**EEPD1 – Endonuclease/exonuclease/phosphatase family domain-containing protein 1 in Homo sapiens**

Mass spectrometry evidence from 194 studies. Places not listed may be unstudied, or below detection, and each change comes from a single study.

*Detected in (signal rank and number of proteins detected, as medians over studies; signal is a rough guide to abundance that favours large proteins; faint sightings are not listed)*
* soleus muscle  #930 of 3600 (1 study)
* EBC-1 cells  #1500 of 7100 (1 study)
* subcutaneous adipose tissue  #1100 of 3900 (3 studies, 1100 to 3800)
* LGG275 astrocytoma cells  #1500 of 5300 (1 study)
* colon cancer cells  #1800 of 6100 (1 study)
* visceral adipose tissue  #1100 of 2300 (1 study)
* skeletal muscle  #1400 of 3200 (2 studies, 510 to 2300)
* glioblastoma tumor  #1400 of 3100 (1 study)
* LS180 cells  #2800 of 11000 (1 study)
* A-498 cells  #2400 of 7400 (1 study)
* AsPC-1 cells  #2300 of 6700 (1 study)
* HCCLM3 cells  #2200 of 5800 (1 study)
* prostate tumor orthograft (Homo sapiens with Mus musculus)  #1500 of 2700 (1 study)
* THP-1 macrophages (Homo sapiens with Vaccinia virus)  #2500 of 7200 (1 study)
* Huh7 cells (Homo sapiens with SARS coronavirus)  #2400 of 6500 (1 study)
* monocyte-derived macrophages  #2000 of 4300 (3 studies, 1100 to 4100)
* iPSC-derived microglia  #2600 of 6700 (2 studies, 2200 to 2900)
* PANC-1 cells  #2600 of 7200 (4 studies, 1800 to 4300)
* SW620 cells  #2600 of 6800 (3 studies, 2500 to 2900)
* jejunal enterocytes  #2500 of 6200 (1 study)
* GP2d cells  #2600 of 6200 (1 study)
* cultured adipocytes  #2500 of 6000 (1 study)
* Calu-3 cells (Homo sapiens with Severe acute respiratory syndrome coronavirus 2)  #2800 of 7400 (4 studies, 1500 to 3800)
* iPSC-derived macrophages  #2800 of 7200 (2 studies, 2800 to 2900)
* KM12 cells  #2500 of 5500 (2 studies)
* Hep3B2.1-7 cells  #2800 of 6600 (1 study)
* SW480 and SW620 cells  #2100 of 3700 (1 study)
* SU.86.86 cells  #3100 of 7900 (1 study)
* colorectal cancer organoids  #2900 of 6400 (1 study)
* microglia  #3100 of 7200 (1 study)
* skin  #2100 of 3400 (1 study)
* COR-L24 cells  #3400 of 8500 (1 study)
* Calu-3 cells  #3200 of 7400 (2 studies, 2700 to 3700)
* KM12SM cells  #3100 of 6700 (1 study)
* PC-3 cells  #3400 of 7500 (4 studies, 590 to 4000)
* KYSE-270 cells  #3500 of 8300 (1 study)
* THP-1 macrophages  #2900 of 5600 (4 studies, 2600 to 3400)
* pancreatic cancer cells  #2500 of 4000 (1 study)
* pelvis bone marrow  #2900 of 5500 (1 study)
* brain  #3100 of 5700 (2 studies, 2900 to 3300)
* Huh7 cells  #3600 of 7600 (7 studies, 2500 to 5200)
* T-ALL cells  #3600 of 7500 (1 study)
* embryonic stem cells  #3500 of 7100 (2 studies, 3500 to 3600)
* vertebra bone marrow  #3100 of 5400 (1 study)
* RCC4 cells  #3400 of 6300 (1 study)
* tumor pericytes  #3200 of 5600 (1 study)
* PL-21 cells  #3300 of 5700 (1 study)
* Ramos cells  #3600 of 6600 (1 study)
* OV231 cells  #3800 of 7200 (1 study)
* jejunal enteroids  #3700 of 6700 (1 study)
* KM12C cells  #3800 of 6800 (1 study)
* articular chondrocytes  #3900 of 7200 (1 study)
* neutrophils  #3200 of 5000 (1 study)
* NCI-H660 cells  #4500 of 9500 (1 study)
* SW480 cells  #4200 of 8200 (4 studies, 2800 to 6200)
* SK-MEL-28 cells  #4900 of 11000 (1 study)
* breast  #4000 of 7300 (1 study)
* SNU-423 cells  #4000 of 6600 (1 study)
* LS174T cells  #3800 of 6000 (1 study)
* Huh7 cells (Homo sapiens with MERS coronavirus)  #4100 of 6900 (1 study)
* HepG2 cells  #4500 of 8200 (6 studies, 3000 to 5200)
* LNCaP cells  #4000 of 6700 (3 studies, 3700 to 4600)
* 1321N1 cells  #5100 of 11000 (1 study)
* blood neutrophils  #3500 of 5000 (1 study)
* hepatocytes  #3600 of 5200 (1 study)
* Flp-In T-REx 293 cells  #4600 of 8300 (1 study)
* cortical organoids  #3900 of 6100 (1 study)
* BT-549 cells  #4300 of 7200 (2 studies, 3800 to 4800)
* liver sinusoidal endothelial cells  #4200 of 6800 (1 study)
* HEK293T cells  #4500 of 8100 (5 studies, 3600 to 5200)
* head and neck squamous cell carcinoma tumor  #4800 of 9200 (1 study)
* VL-17A cells  #4000 of 6100 (1 study)
* OCI-Ly1 cells  #4500 of 7900 (1 study)
* induced hepatocytes  #3900 of 5900 (1 study)
* HEK293 Flp-In cells  #4700 of 8400 (1 study)
* LS1034 cells  #4600 of 7900 (1 study)
* enteroids  #4100 of 6300 (1 study)
* Caco-2 cells  #4400 of 7100 (2 studies, 4100 to 4600)
* thoracic aorta  #4300 of 6800 (1 study)
* proximal tubular epithelial cells  #4200 of 6400 (1 study)
* patient-derived tumoroids  #4300 of 6600 (1 study)
* HCT116 cells  #5000 of 9000 (2 studies, 3200 to 6800)
* A549 cells (Homo sapiens with Influenza A virus)  #5000 of 8800 (2 studies, 4900 to 5100)
* liver  #4600 of 7500 (2 studies, 4200 to 5000)
* myocardium  #4100 of 6000 (1 study)
* A549 cells  #5000 of 8700 (4 studies, 4200 to 6600)
* Caco-2 cells (Homo sapiens with Severe acute respiratory syndrome coronavirus 2)  #4600 of 7400 (1 study)
* MDA-MB-231 cells  #5200 of 9400 (1 study)
* Huh7 cells (Homo sapiens with Severe acute respiratory syndrome coronavirus 2)  #4700 of 7600 (1 study)
* jejunal mucosa  #4300 of 6400 (1 study)
* gastric cancer cell lines  #4700 of 7500 (1 study)
* CD34+ hematopoietic stem/progenitor cells  #4500 of 7000 (1 study)
* metastatic pancreatic ductal adenocarcinoma tumor  #4500 of 7000 (1 study)
* HEK293 cells  #5200 of 8900 (5 studies, 3000 to 5900)
* prostate cancer organoids  #4600 of 7100 (1 study)
* lentoid bodies  #5200 of 8700 (1 study)
* SW1463 cells  #5200 of 8600 (1 study)
* MV4-11 cells  #5100 of 8100 (2 studies, 4000 to 6100)
* LNCaP AI cells  #4600 of 6700 (1 study)
* fibroblasts (Homo sapiens with Human betaherpesvirus 5)  #4700 of 6900 (1 study)
* induced pluripotent stem cells  #5100 of 7900 (2 studies, 5000 to 5100)
* induced neurons  #5400 of 8700 (2 studies, 4100 to 6600)
* BT-20 cells  #5300 of 8100 (1 study)
* prostate cancer cells  #5800 of 9600 (1 study)
* pancreatic tumor  #5400 of 8200 (2 studies, 5100 to 5800)
* MDA-MB-468 cells  #6200 of 11000 (1 study)
* colorectal tumor  #6000 of 10000 (1 study)
* HT-29 cells  #5800 of 9400 (2 studies, 5100 to 6600)
* U2OS cells  #5500 of 8000 (1 study)
* TT cells  #5600 of 8100 (1 study)
* HAP1 cells  #5900 of 9000 (2 studies, 5700 to 6100)
* prefrontal cortex  #5800 of 8500 (1 study)
* iPSC-derived cardiomyocytes  #6900 of 11000 (1 study)
* Merkel cell carcinoma xenograft tumor (Homo sapiens with Mus musculus)  #6900 of 11000 (1 study)

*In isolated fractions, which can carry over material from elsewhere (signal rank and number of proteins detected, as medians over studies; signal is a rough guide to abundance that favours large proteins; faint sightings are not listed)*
* PANC-1 cells, extracellular vesicles  #250 of 2500 (1 study)
* IMR-5 cells, plasma membrane  #890 of 4500 (1 study)
* NGP cells, plasma membrane  #1500 of 5500 (1 study)

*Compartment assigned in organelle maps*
* plasma membrane  HCC827 cells, NCI-H322 cells, U251 cells, HEK293 cells
* mitochondrion  NCI-H1568 cells, NCI-H2009 cells
* mitochondrial membrane  HCC827 cells, MCF7 cells

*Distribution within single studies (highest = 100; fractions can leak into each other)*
* biliary tract cancer cell lines 100, prostate cancer cell lines 76, stomach cancer cell lines 62, liver cancer cell lines 58, down to thyroid cancer cells 14
* HCC70 cells 100, BT-549 cells 67, HCC1187 cells 46, HCC1569 cells 44, down to LCC2 cells 25
* BT-549 cells 100, HCC1937 cells 57, MDA-MB-468 cells 46, HCC1599 cells 42, down to SUM185PE cells 25
* COG-LL-394h cells 100, Kasumi-10 cells 95, RPMI-8402 cells 89, P12-ICHIKAWA cells 78, down to SUP-B15 cells 13
* SU.86.86 cells 100, COR-L24 cells 92, KYSE-270 cells 76, TT cells 20
* PANC-1 cells 100, AsPC-1 cells 99, HPAC cells 17, Panc 10.05 cells 4, down to SW1990 cells 3
* Hep3B cells 100, SNU-182 cells 77, HepG2 cells 33, HuH-1 cells 26, down to PH5CM-LTb1 cells 5

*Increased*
* 6 Gy irradiation (48 h) vs untreated, in PBRM1 knockout cells [human 1BR3-hTERT immortalized fibroblasts]: 3.5x (n=2)
* ITM2B knockdown vs control [migrasomes purified from human 786-O renal carcinoma cells]: 1.7x (n=3)
* rosiglitazone vs solvent control [adipocytes differentiated in culture from stromal vascular fraction cells of human subcutaneous adipose tissue]: 3.4x (n=7)
* embryoid bodies vs iPSCs [embryoid bodies differentiated from human hi12 iPSCs vs human hi12 induced pluripotent stem cells]: 1.3x (n=3)
* neoplastic parenchyma vs histologically healthy acinar parenchyma [microdissected parenchymal regions of pancreas from pancreatic ductal adenocarcinoma patients]: 2.6x (n=9)
* 5 µM FRB44 vs untreated [patient-derived GNS166 glioma stem cells cultured as adherent neural stem cell cultures]: 1.9x (n=4)
* 5 µM FRB56 vs untreated [patient-derived GNS166 glioma stem cells cultured as adherent neural stem cell cultures]: 2.2x (n=4)
* venetoclax-azacitidine resistant subline vs parental [human HL-60 acute myeloid leukemia cells]: quantified only in resistant (n=4)
* 25 µM mitragynine (24 h) vs DMSO vehicle [human HT-29 colorectal adenocarcinoma cells]: 2.5x (n=5)
* induced hepatocytes vs iPSCs, both control [induced hepatocytes differentiated from human iPSCs in culture vs human induced pluripotent stem cells]: quantified only in iHep control (n=5)
* day 1 vs day 0 of neuronal differentiation [H9 human embryonic stem cells differentiating into induced neurons by NGN2 induction]: 1.4x (n=2)
* day 2 vs day 0 of neuronal differentiation [H9 human embryonic stem cells differentiating into induced neurons by NGN2 induction]: 1.6x (n=2)
* day 10 vs day 0 of neuronal differentiation [H9 human embryonic stem cells differentiating into induced neurons by NGN2 induction]: 1.4x (n=2)
* day 12 vs day 0 of neuronal differentiation [H9 human embryonic stem cells differentiating into induced neurons by NGN2 induction]: 1.9x (n=2)
* day 7 of neuronal induction vs undifferentiated iPSCs [human iPSC-derived cells carrying doxycycline-inducible NGN2, cultured feeder-free]: 1.7x (n=3)
* day 14 of neuronal induction vs undifferentiated iPSCs [human iPSC-derived cells carrying doxycycline-inducible NGN2, cultured feeder-free]: 1.6x (n=3)
* day 3 of neuronal differentiation vs undifferentiated iPSCs [human KOLF2.1J iPSCs differentiated into neurons in culture]: 2.8x (n=5)
* day 5 vs day 0 of doxycycline-induced NGN3 differentiation [human NGN3-inducible iPSC-derived neurons (NGN3m line) differentiated in culture]: quantified only in Day 5 (n=3)
* day 5 vs day 3 of doxycycline-induced NGN3 differentiation [human NGN3-inducible iPSC-derived neurons (NGN3m line) differentiated in culture]: 2.1x (n=3)
* day 7 of differentiation vs day 0 iPSCs [human Ff-I01 iPSCs differentiated into hepatocyte-like cells in 2D culture]: 1.6x (n=3)
* day 13 of differentiation vs day 0 iPSCs [human Ff-I01 iPSCs differentiated into hepatocyte-like cells in 2D culture]: 2.1x (n=3)
* day 17 of differentiation vs day 0 iPSCs [human Ff-I01 iPSCs differentiated into hepatocyte-like cells in 2D culture]: 2.6x (n=2)
* day 21 of differentiation vs day 0 iPSCs [human Ff-I01 iPSCs differentiated into hepatocyte-like cells in 2D culture]: 2.3x (n=3)
* day 15 of differentiation vs day 0, wild type [human LUHMES cells differentiated towards neurons in culture]: 3.1x (n=3)
* squamous cell carcinoma vs adenocarcinoma [early-stage non-small cell lung cancer tumours]: 1.4x (n=32)
* 100 nM crenolanib vs DMSO control [human MOLM-14 acute myeloid leukemia cells]: 1.6x (n=3)
* crenolanib plus HPI-1 combination vs DMSO control [human MOLM-14 acute myeloid leukemia cells]: 1.5x (n=3)
* M2a (M-CSF, then IL-4 and IL-13) vs M1 (GM-CSF, then LPS and IFN-γ) [primary human monocyte-derived macrophages differentiated in vitro from blood CD14+ monocytes]: quantified only in M2a (n=4)
* day 3 vs day 0 of neuronal induction, 2D culture [human ReNcell neural stem cells differentiated into neurons]: 4.2x (n=2)
* day 8 vs day 0 of neuronal induction, 2D culture [human ReNcell neural stem cells differentiated into neurons]: 4.9x (n=2)
* day 18 vs day 0 of neuronal induction, 2D culture [human ReNcell neural stem cells differentiated into neurons]: 2.5x (n=2)
* day 3 vs day 0 of neuronal induction, 3D culture [human ReNcell neural stem cells differentiated into neurons]: 3.1x (n=2); this study has 2 more such comparisons
* abrocitinib 4 weeks vs before treatment, lesional skin [skin tape strips from adults with moderate-to-severe atopic dermatitis, abrocitinib arm]: 2.3x (n=11)
* PMA-differentiated M0 macrophages vs undifferentiated THP-1 monocytes [PMA-differentiated human THP-1 macrophages vs human THP-1 cells]: 3.4x (n=3)
* prostratin vs untreated [human U1 promonocytic cells latently infected with HIV-1]: 2.2x (n=3)

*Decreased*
* triple-negative breast tumor vs matched adjacent non-tumor tissue [surgically resected breast tissue from patients with triple-negative breast cancer]: 3.1x (n=9)
* differentiated cells vs stem cells [differentiated epithelial cells of human colon organoids grown in vitro vs stem cells of human colon organoids grown in vitro]: 1.5x (n=3)
* gefitinib-resistant HCC827/GR vs parental HCC827 [human HCC827 lung adenocarcinoma cells]: 1.7x (n=3)
* iPSC 201B7 vs parental dermal fibroblasts [human induced pluripotent stem cells 201B7 vs human dermal fibroblasts HDF1388 in culture]: 5.8x (n=3)
* iPSC-derived endothelial cells (day 21) vs undifferentiated iPSCs [human iPSC-derived endothelial cells vs human induced pluripotent stem cells]: quantified only in iPSC (n=3)
* day 17 of differentiation vs day 0 [human induced pluripotent stem cells differentiated into keratinocytes in culture]: quantified only in Day 0 (n=5)
* LPS (24 h) vs unstimulated [human iPSC-derived macrophages (KOLF2 line) differentiated in culture]: 1.8x (n=3)
* day 14 of neuronal differentiation vs undifferentiated iPSCs [human KOLF2.1J iPSCs differentiated into neurons in culture]: 2.5x (n=5)
* day 21 of neuronal differentiation vs undifferentiated iPSCs [human KOLF2.1J iPSCs differentiated into neurons in culture]: 1.8x (n=5)
* day 28 of neuronal differentiation vs undifferentiated iPSCs [human KOLF2.1J iPSCs differentiated into neurons in culture]: 1.6x (n=5)
* apical-out suspension culture vs Matrigel culture, both in differentiation medium for 6 days [human jejunal enteroids derived from adult stem cells]: 2.9x (n=4)
* IFN-γ (48 h) vs no IFN-γ, both with negative control siRNA [human NCI-H1944 lung adenocarcinoma cells]: 1.4x (n=3)
* doxycycline-induced CDS2 knockout vs DMSO vehicle [human OMM2.5 uveal melanoma cells expressing Cas9 with a doxycycline-inducible CDS2 sgRNA]: 1.6x (n=3)
* 5 uM brequinar (7 days) vs DMSO [human PaTu-8902 pancreatic cancer cells]: 1.6x (n=3)
* rosiglitazone vs DMSO (8 days) [in vitro differentiated human SGBS adipocytes]: 1.6x (n=3)
* 10 µM TBBPA vs DMSO (8 days) [in vitro differentiated human SGBS adipocytes]: 1.8x (n=4)
* 10 µM TBBPS vs DMSO (8 days) [in vitro differentiated human SGBS adipocytes]: 1.5x (n=4)
* TBXT-inhibiting DARPin D4 vs control DARPin E3_5, both with IGFBP3 knockout [human UM-Chor1 chordoma cells expressing Cas9]: 2.3x (n=3)

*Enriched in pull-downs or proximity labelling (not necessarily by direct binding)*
* wild-type KRAS PhastID pull-down vs no-bait control [PhastID proximity-labeling streptavidin pull-downs from human A549 cells]: quantified only in KRAS WT bait (n=3)
* KRAS G12C PhastID pull-down vs no-bait control [PhastID proximity-labeling streptavidin pull-downs from human A549 cells]: quantified only in KRAS G12C bait (n=3)
* KRAS G12V PhastID pull-down vs no-bait control [PhastID proximity-labeling streptavidin pull-downs from human A549 cells]: quantified only in KRAS G12V bait (n=3)
* EPHB6-BirA*-FLAG pull-down vs YFP-BirA*-FLAG control [streptavidin pull-downs from human Flp-In T-REx HEK293 cells expressing BirA* fusion proteins, treated with tetracycline and biotin]: quantified only in EPHB6 bait (n=3)
* with hydroxylamine vs without hydroxylamine [acyl-biotin exchange pull-downs from human HEK293T cells]: quantified only in with hydroxylamine (n=2)
* EPHA2-BirA*-FLAG BioID vs YFP-BirA*-FLAG control [streptavidin pull-downs from human HEK293 T-REx cells expressing BirA*-FLAG fusions, induced with tetracycline and treated with biotin]: quantified only in EPHA2 BioID (n=3)

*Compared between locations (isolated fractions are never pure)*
* primary adipocytes vs stromal vascular fraction [Homo sapiens]: 1.9x higher (n=7)
* membrane/organelle fraction vs cytosol, resting cells [Homo sapiens CD4+ T cells]: 3.7x higher (n=3)
* CD44-negative GLAST-negative oligodendrocyte-like cells vs CD44-positive GLAST-positive astrocyte-like cells [sorted cells of the IDH1-mutant astrocytoma-derived line LGG275 after growth factor withdrawal]: 2.9x lower (n=3)
* small extracellular vesicles vs cell lysate [human SW620 colorectal cancer cells]: quantified only in SW620 sEV (n=3)
* large extracellular vesicles vs cell lysate [human SW620 colorectal cancer cells]: quantified only in SW620 lEV (n=3)
* small membrane-bound remnants vs cell lysate [human SW620 colorectal cancer cells]: quantified only in SW620 sMB-R (n=3)

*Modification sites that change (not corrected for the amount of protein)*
* S106 phosphorylation (Q7L9B9): monkeypox virus infection (24 h) vs mock [human foreskin fibroblast HFF-1 cells]: 3.1x lower (n=5)
* S110 phosphorylation (Q7L9B9): monkeypox virus infection (24 h) vs mock [human foreskin fibroblast HFF-1 cells]: 3.3x lower (n=5)
* S110 phosphorylation (Q7L9B9): cisplatin for 24 h vs untreated, V5-CT45 cells [human OVCAR5 ovarian cancer cells]: 3.4x higher (n=4)
* S16 phosphorylation (Q7L9B9): cisplatin for 24 h vs untreated, V5 control cells [human OVCAR5 ovarian cancer cells]: quantified only in V5 cisplatin 24h (n=4)
* S16 phosphorylation (Q7L9B9): cisplatin for 24 h vs untreated, V5-CT45 cells [human OVCAR5 ovarian cancer cells]: quantified only in CT45 cisplatin 24h (n=4)
* S16 and/or S19 phosphorylation (Q7L9B9): 14H SGK inhibitor vs DMSO, both with IGF1 [human HEK293 cells]: 1.5x higher (n=3)
* S16 and/or S19 phosphorylation (Q7L9B9): ETC-159 (56 h) vs vehicle [orthotopic xenograft tumours of human HPAF-II pancreatic cancer cells in NSG mice]: 3.7x lower (n=5)
* S173 phosphorylation (Q7L9B9): vvDD-IL2 vaccinia virus infection vs mock [human PANC-1 pancreatic carcinoma cells]: 1.5x lower (n=4)
* S173 phosphorylation (Q7L9B9): 4 days vs 0 min of differentiation [human pluripotent stem cells differentiating into cerebral organoids]: 1.6x lower (n=4)
* S173 phosphorylation (Q7L9B9): LB-100 (4 µM, 12 h) vs untreated [human SW-480 colorectal adenocarcinoma cells]: 1.7x lower (n=4)
* S173 phosphorylation (Q7L9B9): 10 µM ALGERNON (72 h) vs untreated [human U251 glioblastoma cells]: 1.5x lower (n=4)
* S200 and/or S204 and/or T207 phosphorylation (Q7L9B9): DYRK1A knockdown (doxycycline 72 h) vs same cells without doxycycline [human U251 glioblastoma cells carrying doxycycline-inducible shRNA]: 2x lower (n=4)
* S21 phosphorylation (Q7L9B9): cisplatin for 24 h vs untreated, V5-CT45 cells [human OVCAR5 ovarian cancer cells]: 5.1x higher (n=4)
* S21 phosphorylation (Q7L9B9): DYRK1B-SFB overexpression (doxycycline, 36 h) vs DYRK1B control line [human RPE1 epithelial cells]: 1.4x higher (n=2)
* S228 phosphorylation (Q7L9B9): 10% serum (10 min) vs untreated [human ML-1 cells]: 2.5x higher (n=4)
* S25 phosphorylation (Q7L9B9): 10% serum (10 min) vs untreated [human DLD-1 cells]: 2.4x lower (n=4)
* S25 phosphorylation (Q7L9B9): Salmonella infection (30 min) vs uninfected [human HCT116 cells]: 2.2x higher (n=3)
* S25 phosphorylation (Q7L9B9): Salmonella infection (2 h) vs uninfected [human HCT116 cells]: 1.7x higher (n=3)
* S25 and/or S31 phosphorylation (Q7L9B9): activation for 6 h vs unstimulated [human Jurkat T cells]: 2.1x lower (n=3)
* S25 and/or S31 phosphorylation (Q7L9B9): overnight delay vs direct processing, both snap-frozen [mononuclear cells from acute myeloid leukemia patient blood, snap-frozen]: 2.1x higher (n=2)
* S25 and/or S31 phosphorylation (Q7L9B9): cisplatin for 24 h vs untreated, V5 control cells [human OVCAR5 ovarian cancer cells]: 2.3x higher (n=4)
* S25 and/or S31 phosphorylation (Q7L9B9): cisplatin for 24 h vs untreated, V5-CT45 cells [human OVCAR5 ovarian cancer cells]: 2.4x higher (n=4)
* S31 phosphorylation (Q7L9B9): Salmonella infection (30 min) vs uninfected [human HCT116 cells]: 2.2x higher (n=3)
* S31 phosphorylation (Q7L9B9): Salmonella infection (2 h) vs uninfected [human HCT116 cells]: 1.7x higher (n=3)
* S428 phosphorylation (Q7L9B9): vvDD-IL2 vaccinia virus infection vs mock [human PANC-1 pancreatic carcinoma cells]: 4x higher (n=4)
* S428 phosphorylation (Q7L9B9): copanlisib (24 h) vs vehicle control (24 h) [human pancreatic ductal adenocarcinoma cells]: 4.4x lower (n=3)
* S428 phosphorylation (Q7L9B9): copanlisib plus subasumstat (24 h) vs vehicle control (24 h) [human pancreatic ductal adenocarcinoma cells]: 4.5x lower (n=3)
* S554 phosphorylation (Q7L9B9): activation for 18 h vs unstimulated [human Jurkat T cells]: 2.5x lower (n=3)
* T134 phosphorylation (Q7L9B9): copanlisib plus subasumstat (24 h) vs vehicle control (24 h) [human pancreatic ductal adenocarcinoma cells]: 1.6x lower (n=3)
* T143 phosphorylation (Q7L9B9): vvDD-IL2 vaccinia virus infection vs mock [human PANC-1 pancreatic carcinoma cells]: 2x lower (n=4)